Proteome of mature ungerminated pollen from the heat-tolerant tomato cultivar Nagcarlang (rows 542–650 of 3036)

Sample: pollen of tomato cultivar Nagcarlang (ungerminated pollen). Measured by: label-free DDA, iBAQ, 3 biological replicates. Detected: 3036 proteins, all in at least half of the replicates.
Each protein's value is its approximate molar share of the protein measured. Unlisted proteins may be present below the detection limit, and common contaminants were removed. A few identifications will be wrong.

rank	id	protein id	protein name	matched species	share (%)
542	Solyc01g102830.3.1NADHdehydrogenase[ubiq	Solyc01g102830.3.1NADHdehydrogenase[ubiq	Solyc01g102830.3.1 NADH dehydrogenase [ubiquinone].1		0.029
543	T459_08047	A0A1U8GCP9	Solyc09g082060.3.1 Cysteine synthase (AHRD V3.3 *** A0A1U8GCP9_CAPAN)	Capsicum annuum	0.028
544	T459_30608	A0A1U8F7M5	Solyc12g056450.2.1 3-hydroxy-3-methylglutaryl coenzyme A synthase (AHRD V3.3 *** A0A1U8F7M5_CAPAN)	Capsicum annuum	0.028
545	MPC9	Q8S8Z0	Solyc04g064500.5.1 Protein phosphatase 2C (AHRD V3.11 *** tr	Mesembryanthemum crystallinum	0.028
546	T459_24846	A0A1U8EF39	Solyc10g008110.4.1 Acyl-coenzyme A oxidase (AHRD V3.3 *** A0A1U8EF39_CAPAN)	Capsicum annuum	0.028
547	A0A2I4HJZ8	A0A2I4HJZ8	Solyc06g073360.3.1 succinate dehydrogenase subunit 7B, mitochondrial (AHRD V3.3 *** A0A2I4HJZ8_9ROSI)	Juglans regia	0.028
548	T459_21592	A0A1U8DRZ6	Solyc08g062630.3.1 Aminopeptidase (AHRD V3.3 *** A0A1U8DRZ6_CAPAN)	Capsicum annuum	0.028
549	A0A2G2Z3N6	A0A2G2Z3N6	Solyc07g054640.1.1 External alternative NAD(P)H-ubiquinone oxidoreductase B1, mitochondrial (AHRD V3.3 *** A0A2G2Z3N6_CAPAN)	Capsicum annuum	0.028
550	Solyc01g088080.3.1T-complexprotein.1	Solyc01g088080.3.1T-complexprotein.1	Solyc01g088080.3.1 T-complex protein.1		0.028
551	A0A2P4M3N9	A0A2P4M3N9	Solyc01g081588.1.1 Non-specific lipid-transfer protein (AHRD V3.3 *** A0A2P4M3N9_QUESU)		0.028
552	Solyc06g063130.3.1K+-H+exchange-likeprot	Solyc06g063130.3.1K+-H+exchange-likeprot	Solyc06g063130.3.1 K+-H+ exchange-like protein (AHRD V3.3 *** AT1G53760.1)		0.028
553	Solyc02g084920.3.1fruit-specificproteinT	Solyc02g084920.3.1fruit-specificproteinT	Solyc02g084920.3.1 fruit-specific protein TOM2A11		0.027
554	Solyc08g076460.3.1Dolichyl-diphosphoolig	Solyc08g076460.3.1Dolichyl-diphosphoolig	Solyc08g076460.3.1 Dolichyl-diphosphooligosaccharide--protein glycosyltransferase subunit DA.1		0.027
555	CTI12_AA456640	A0A2U1LTA9	Solyc01g100360.4.1 Dihydrolipoyl dehydrogenase (AHRD V3.3 *** A0A2U1LTA9_ARTAN)	Artemisia annua	0.027
556	Solyc12g096000.2.1RNAhelicaseDEAD41	Solyc12g096000.2.1RNAhelicaseDEAD41	Solyc12g096000.2.1 RNA helicase DEAD41		0.027
557	Solyc11g007020.2.1mevalonatedisphosphate	Solyc11g007020.2.1mevalonatedisphosphate	Solyc11g007020.2.1 mevalonate disphosphate decarboxylase		0.027
558	T459_29649	A0A1U8F4C0	Solyc11g007720.2.1 Dihydrolipoamide acetyltransferase component of pyruvate dehydrogenase complex (AHRD V3.3 *** A0A1U8F4C0_CAPAN)	Capsicum annuum	0.027
559	L195_g031109	A0A2K3L9G4	Solyc12g017520.2.1 Late embryogenesis abundant protein (AHRD V3.11 *-* tr	Trifolium pratense	0.027
560	Solyc07g065740.3.1transmembraneprotein(D	Solyc07g065740.3.1transmembraneprotein(D	Solyc07g065740.3.1 transmembrane protein (DUF872) (AHRD V3.3 *** AT3G29170.2)		0.027
561	Solyc08g081530.3.1monodehydroascorbatere	Solyc08g081530.3.1monodehydroascorbatere	Solyc08g081530.3.1 monodehydroascorbate reductase		0.027
562	T459_05887	A0A1U8FLK7	Solyc02g080630.4.1 Lactoylglutathione lyase (AHRD V3.3 *** A0A1U8FLK7_CAPAN)	Capsicum annuum	0.027
563	CQW23_24947	A0A2G2VW93	Solyc10g079500.2.1 Inosine-5-monophosphate dehydrogenase (AHRD V3.3 *** A0A2G2VW93_CAPBA)	Capsicum baccatum	0.027
564	VCPK1	Q6EE27	Solyc06g065380.4.1 Calcium-dependent protein kinase (AHRD V3.3 *** Q6EE27_9ROSI)	Vitis labrusca	0.027
565	CQW23_19617	A0A2G2W6A3	Solyc07g009140.3.1 26S proteasome non-ATPase regulatory subunit 6 (AHRD V3.3 *** A0A2G2W6A3_CAPBA)	Capsicum baccatum	0.027
566	AIR3	O82440	Solyc09g009750.3.1 Subtilisin-like protease (AHRD V3.3 *** O82440_ARATH)	Arabidopsis thaliana	0.027
567	Solyc12g044910.2.1copz2nonclathrincoatpr	Solyc12g044910.2.1copz2nonclathrincoatpr	Solyc12g044910.2.1 copz2 nonclathrin coat protein zeta2-COP		0.026
568	T459_21042	A0A2G2Z688	Solyc07g066610.3.1 Phosphoglycerate kinase (AHRD V3.3 *** A0A2G2Z688_CAPAN)	Capsicum annuum	0.026
569	CFOL_v3_33367	A0A1Q3DBP1	Solyc09g082320.3.1 Proteasome subunit beta (AHRD V3.3 *** A0A1Q3DBP1_CEPFO)	Cephalotus follicularis	0.026
570	H6VUU5	H6VUU5	Solyc01g079820.3.1 Peroxiredoxin (AHRD V3.3 *** H6VUU5_9FABA)	Ammopiptanthus mongolicus	0.026
571	A0A1Y1HUA2	A0A1Y1HUA2	Solyc09g075150.3.1 60S ribosomal protein L22 (AHRD V3.3 *** A0A1Y1HUA2_KLENI)	Klebsormidium nitens	0.026
572	CTI12_AA535820	A0A2U1L351	Solyc04g072060.4.1 Ras-related protein (AHRD V3.3 *** A0A2U1L351_ARTAN)	Artemisia annua	0.026
573	Solyc06g076370.4.1low-temperature-induce	Solyc06g076370.4.1low-temperature-induce	Solyc06g076370.4.1 low-temperature-induced protein (AHRD V3.3 *** AT3G46750.1)		0.026
574	A0A2G3BSS2	A0A2G3BSS2	Solyc08g068340.3.1 Eukaryotic translation initiation factor 3 subunit L (AHRD V3.3 *** A0A2G3BSS2_CAPCH)		0.026
575	CTI12_AA249790	A0A2U1NM08	Solyc01g009600.5.1 S-adenosyl-L-methionine-dependent methyltransferases superfamily protein (AHRD V3.11 *** tr	Artemisia annua	0.026
576	Solyc06g065520.3.1T-complexprotein.1	Solyc06g065520.3.1T-complexprotein.1	Solyc06g065520.3.1 T-complex protein.1		0.026
577	T459_07165	A0A1U8FRA0	Solyc02g094200.3.1 Nuclear transport factor 2 (AHRD V3.3 *** A0A1U8FRA0_CAPAN)	Capsicum annuum	0.026
578	CTI12_AA210740	A0A2U1NZK4	Solyc02g091580.5.1 Oligopeptidase A (AHRD V3.11 *** tr	Artemisia annua	0.026
579	A0A2G3CJ48	A0A2G3CJ48	Solyc05g054070.5.1 60S ribosomal protein L6 (AHRD V3.11 *** tr		0.026
580	CQW23_29634	A0A2G2VCR3	Solyc09g055250.3.1 Reticulon-like protein (AHRD V3.3 *** A0A2G2VCR3_CAPBA)	Capsicum baccatum	0.026
581	MP_TR21866_c0_g1_i1_g.61898	A0A1J3JH10	Solyc04g072130.2.1 Programmed cell death protein 4 (AHRD V3.3 *** A0A1J3JH10_NOCCA)	Noccaea caerulescens	0.026
582	A0A2G3BPQ3	A0A2G3BPQ3	Solyc08g007390.3.1 Vesicle-associated protein 1-1 (AHRD V3.11 *** tr		0.025
583	CFOL_v3_14822	A0A1Q3BTU5	Solyc01g010000.3.1 ACT domain-containing protein (AHRD V3.3 *** A0A1Q3BTU5_CEPFO)	Cephalotus follicularis	0.025
584	BVC80_8687g9	A0A200QL97	Solyc10g008140.3.1 Prohibitin (AHRD V3.3 *** A0A200QL97_9MAGN)	Macleaya cordata	0.025
585	At1g65820	F4IBK9	Solyc02g081430.3.1 Microsomal glutathione s-transferase (AHRD V3.3 *** F4IBK9_ARATH)	Arabidopsis thaliana	0.025
586	K4D331	K4D331	Solyc10g081440.2.1 NADH-cytochrome b5 reductase (AHRD V3.3 *** K4D331_SOLLC)		0.025
587	A0A2G2X542	A0A2G2X542	Solyc03g058450.4.1 Glucan endo-1,3-beta-glucosidase 8 (AHRD V3.3 *** A0A2G2X542_CAPBA)	Capsicum baccatum	0.025
588	Solyc04g070980.4.1cycloartenolsynthase1	Solyc04g070980.4.1cycloartenolsynthase1	Solyc04g070980.4.1 cycloartenol synthase 1		0.025
589	CHLRE_10g439150v5	A8IIP7	Solyc01g099760.4.1 26S proteasome regulatory subunit (AHRD V3.11 *** tr	Chlamydomonas reinhardtii	0.025
590	Solyc10g005820.3.1Farnesylpyrophosphates	Solyc10g005820.3.1Farnesylpyrophosphates	Solyc10g005820.3.1 Farnesyl pyrophosphate synthase 2		0.025
591	A0A1U8DRB7	A0A1U8DRB7	Solyc08g015860.3.1 Guanosine nucleotide diphosphate dissociation inhibitor (AHRD V3.3 *** A0A1U8DRB7_CAPAN)	Capsicum annuum	0.025
592	CTI12_AA047330	A0A2U1QCK3	Solyc03g082660.3.1 Major facilitator superfamily protein (AHRD V3.3 *** A0A2U1QCK3_ARTAN)	Artemisia annua	0.025
593	A0A2G3DED7	A0A2G3DED7	Solyc01g006280.3.1 Formate--tetrahydrofolate ligase (AHRD V3.3 *** A0A2G3DED7_CAPCH)		0.025
594	T459_18299	A0A1U8H9E6	Solyc06g076640.3.1 Tubulin beta chain (AHRD V3.3 *** A0A1U8H9E6_CAPAN)	Capsicum annuum	0.025
595	SEC1A	A0A1P8AMM7	Solyc01g091300.3.1 Secretory 1A (AHRD V3.3 *** A0A1P8AMM7_ARATH)	Arabidopsis thaliana	0.025
596	BVC80_509g22	A0A200PTA4	Solyc04g071690.4.1 DNA/RNA-binding protein Alba-like (AHRD V3.3 *-* A0A200PTA4_9MAGN)	Macleaya cordata	0.025
597	BVC80_1651g56	A0A200PZB1	Solyc05g054760.5.1 Glutathione S-transferase (AHRD V3.11 *** tr	Macleaya cordata	0.025
598	Q10BB4	Q10BB4	Solyc04g082390.3.1 Dolichol-phosphate mannosyltransferase, putative, expressed (AHRD V3.3 *** Q10BB4_ORYSJ)	Oryza sativa	0.025
599	T459_28572	A0A1U8EL35	Solyc11g068830.2.1 Uridine 5-monophosphate synthase (AHRD V3.3 *** A0A1U8EL35_CAPAN)	Capsicum annuum	0.025
600	Solyc01g109770.3.1ProteinRE.1	Solyc01g109770.3.1ProteinRE.1	Solyc01g109770.3.1 Protein RE.1		0.025
601	Solyc01g109660.2.1meloidogyne-inducedgia	Solyc01g109660.2.1meloidogyne-inducedgia	Solyc01g109660.2.1 meloidogyne-induced giant cell protein DB275		0.025
602	CTI12_AA131760	A0A2U1PKW7	Solyc03g083440.4.1 Glutamate synthase (AHRD V3.3 *** A0A2U1PKW7_ARTAN)	Artemisia annua	0.025
603	Solyc04g076140.3.1RhoGTPase-activatingpr	Solyc04g076140.3.1RhoGTPase-activatingpr	Solyc04g076140.3.1 Rho GTPase-activating protein RE.1		0.024
604	CYTC1	A0A314KZN8	Solyc11g042420.2.1 Cytochrome c (AHRD V3.3 *-* A0A314KZN8_NICAT)	Nicotiana attenuata	0.024
605	E5GB64	E5GB64	Solyc01g005310.3.1 Dynamin (AHRD V3.3 *** E5GB64_CUCME)	Cucumis melo	0.024
606	KFL_000580100	A0A1Y1HVR8	Solyc08g029160.1.1 Membrane steroid binding protein (AHRD V3.3 *** A0A1Y1HVR8_KLENI)	Klebsormidium nitens	0.024
607	A0A2U1LWN7	A0A2U1LWN7	Solyc05g054440.5.1 Glucan endo-1,3-beta-glucosidase (AHRD V3.11 *** tr	Artemisia annua	0.024
608	L195_g014195	A0A2K3PQ81	Solyc07g026770.3.1 ATP synthase subunit G mitochondrial-like (AHRD V3.3 *** A0A2K3PQ81_TRIPR)	Trifolium pratense	0.024
609	A0A2G3C0C2	A0A2G3C0C2	Solyc07g049600.4.1 Fimbrin-5 (AHRD V3.3 *** A0A2G3C0C2_CAPCH)		0.024
610	Solyc01g090750.3.1T-complexprotein.1	Solyc01g090750.3.1T-complexprotein.1	Solyc01g090750.3.1 T-complex protein.1		0.024
611	LOC108983856	A0A2I4DVN7	Solyc05g055770.3.1 basic leucine zipper and W2 domain-containing protein 2-like (AHRD V3.3 *** A0A2I4DVN7_9ROSI)	Juglans regia	0.024
612	A0A2G3C9U0	A0A2G3C9U0	Solyc06g071020.3.1 Pectate lyase (AHRD V3.3 *** A0A2G3C9U0_CAPCH)		0.023
613	Solyc08g080940.3.1glutathioneperoxidasel	Solyc08g080940.3.1glutathioneperoxidasel	Solyc08g080940.3.1 glutathione peroxidase like encoding 1		0.023
614	Solyc02g082410.4.1Tonoplastmonosaccharid	Solyc02g082410.4.1Tonoplastmonosaccharid	Solyc02g082410.4.1 Tonoplast monosaccharide transporter 3		0.023
615	Solyc04g080540.2.1DNApolymeraseepsilonca	Solyc04g080540.2.1DNApolymeraseepsilonca	Solyc04g080540.2.1 DNA polymerase epsilon catalytic subunit A (AHRD V3.3 *** AT1G19530.2)		0.023
616	Solyc11g073050.2.1ethylene-responsivesma	Solyc11g073050.2.1ethylene-responsivesma	Solyc11g073050.2.1 ethylene-responsive small GTP-binding protein		0.023
617	CQW23_05319	A0A2G2XH54	Solyc02g091870.3.1 Tubulin alpha chain (AHRD V3.3 *** A0A2G2XH54_CAPBA)	Capsicum baccatum	0.023
618	CTI12_AA304800	A0A2U1N555	Solyc03g118100.4.1 NAD(P)-binding Rossmann-fold superfamily protein (AHRD V3.3 *** A0A2U1N555_ARTAN)	Artemisia annua	0.023
619	CTI12_AA311360	A0A2U1N3W1	Solyc01g091410.3.1 Alpha/beta-Hydrolases superfamily protein (AHRD V3.3 *** A0A2U1N3W1_ARTAN)	Artemisia annua	0.023
620	CQW23_01435	A0A2G2XNJ6	Solyc01g110120.3.1 V-type proton ATPase subunit a (AHRD V3.3 *** A0A2G2XNJ6_CAPBA)	Capsicum baccatum	0.023
621	T459_12003	A0A1U8GMA9	Solyc11g013440.2.1 Eukaryotic translation initiation factor 3 subunit F (AHRD V3.3 *** A0A1U8GMA9_CAPAN)	Capsicum annuum	0.023
622	Q7XXS3	Q7XXS3	Solyc10g047650.4.1 CHCH domain containing protein, expressed (AHRD V3.11 *** tr	Oryza sativa	0.023
623	A0A088DA02	A0A088DA02	Solyc04g026030.3.1 Spermidine synthase (AHRD V3.3 *** A0A088DA02_CAPAN),Pfam:PF01564	Capsicum annuum	0.023
624	T459_09613	A0A2G2ZZW7	Solyc05g043320.3.1 GDSL esterase/lipase (AHRD V3.3 *** A0A2G2ZZW7_CAPAN)	Capsicum annuum	0.023
625	PFK	A0A2G2VI14	Solyc12g095880.2.1 ATP-dependent 6-phosphofructokinase (AHRD V3.3 *** A0A2G2VI14_CAPBA)	Capsicum baccatum	0.022
626	A0A2G3C862	A0A2G3C862	Solyc01g104920.3.1 Vesicle-fusing ATPase (AHRD V3.3 *** A0A2G3C862_CAPCH)		0.022
627	A0A2G3CMH8	A0A2G3CMH8	Solyc11g022540.3.1 Transmembrane 9 superfamily member (AHRD V3.3 *** A0A2G3CMH8_CAPCH)		0.022
628	T459_24385	A0A1U8E914	Solyc12g009140.3.1 Proteasome subunit alpha type (AHRD V3.3 *** A0A1U8E914_CAPAN)	Capsicum annuum	0.022
629	A0A2G3CCI9	A0A2G3CCI9	Solyc06g084180.3.1 Major pollen allergen Ole e 6 (AHRD V3.3 *** A0A2G3CCI9_CAPCH)		0.022
630	A0A2G3DFN0	A0A2G3DFN0	Solyc01g010700.3.1 SNF1-related protein kinase regulatory subunit gamma-1-like (AHRD V3.3 *** A0A2G3DFN0_CAPCH)		0.022
631	A0A2G3BR15	A0A2G3BR15	Solyc08g006820.5.1 Transmembrane 9 superfamily member (AHRD V3.11 *** tr		0.022
632	CQW23_24911	A0A2G2VW73	Solyc10g079200.2.1 Mitochondrial carnitine/acylcarnitine carrier-like protein (AHRD V3.3 *** A0A2G2VW73_CAPBA)	Capsicum baccatum	0.022
633	Solyc03g121800.4.1cop.1	Solyc03g121800.4.1cop.1	Solyc03g121800.4.1 cop.1		0.022
634	T459_29281	A0A2G2Y517	Solyc11g011910.2.1 Transmembrane 9 superfamily member (AHRD V3.3 *** A0A2G2Y517_CAPAN)	Capsicum annuum	0.022
635	Solyc01g008550.4.1phenylacetaldehyderedu	Solyc01g008550.4.1phenylacetaldehyderedu	Solyc01g008550.4.1 phenylacetaldehyde reductase 2		0.022
636	A0A2G3B580	A0A2G3B580	Solyc12g099100.2.1 Dihydrolipoyl dehydrogenase (AHRD V3.3 *** A0A2G3B580_CAPCH)		0.021
637	Solyc05g013990.3.1T-complexprotein.1	Solyc05g013990.3.1T-complexprotein.1	Solyc05g013990.3.1 T-complex protein.1		0.021
638	LOC107817175	O04361	Solyc11g013260.3.1 Prohibitin (AHRD V3.3 *** O04361_TOBAC)	Nicotiana tabacum	0.021
639	At5g42320	A0A1R7T3D6	Solyc04g082340.3.1 Zn-dependent exopeptidases superfamily protein (AHRD V3.3 *** A0A1R7T3D6_ARATH)	Arabidopsis thaliana	0.021
640	ZEAMMB73_Zm00001d018639	B6TXZ8	Solyc05g013380.3.1 Alanine aminotransferase 2 (AHRD V3.3 *** B6TXZ8_MAIZE)	Zea mays	0.021
641	A0A2G3B3I8	A0A2G3B3I8	Solyc12g055930.3.1 UDP-glucose 4-epimerase 4 (AHRD V3.3 *** A0A2G3B3I8_CAPCH)		0.021
642	PABP	Q9M6E6	Solyc01g107870.3.1 Polyadenylate-binding protein (AHRD V3.3 *** Q9M6E6_TOBAC)	Nicotiana tabacum	0.021
643	A0A172MJZ4	A0A172MJZ4	Solyc09g009720.3.1 Ubiquitin conjugating enzyme (AHRD V3.11 *** tr	Paeonia suffruticosa	0.021
644	T459_23741	A0A1U8EE67	Solyc12g010950.2.1 2-alkenal reductase (NADP(+)-dependent) (AHRD V3.3 *** A0A1U8EE67_CAPAN)	Capsicum annuum	0.021
645	CQW23_10165	A0A2G2WYU9	Solyc01g073690.2.1 V-type proton ATPase subunit D (AHRD V3.3 *** A0A2G2WYU9_CAPBA)	Capsicum baccatum	0.021
646	RSOL_473000	X8JTB2	Solyc11g069090.2.1 ATP-binding ABC transporter (AHRD V3.3 *** X8JTB2_9HOMO)	Rhizoctonia solani	0.021
647	LC_TR11498_c0_g1_i1_g.40365	A0A1J3F7T2	Solyc05g050990.1.1 UDP-glucuronate 4-epimerase 4 (AHRD V3.3 *** A0A1J3F7T2_NOCCA)	Noccaea caerulescens	0.021
648	LOC109004156	A0A2I4G2M0	Solyc04g079200.3.1 26S proteasome non-ATPase regulatory subunit 14 homolog (AHRD V3.3 *** A0A2I4G2M0_9ROSI)	Juglans regia	0.021
649	Solyc10g047030.3.1LEXYL1	Solyc10g047030.3.1LEXYL1	Solyc10g047030.3.1 LEXYL1		0.021
650	NTF2	Q9FME2	Nuclear transport factor 2	Arabidopsis thaliana	0.021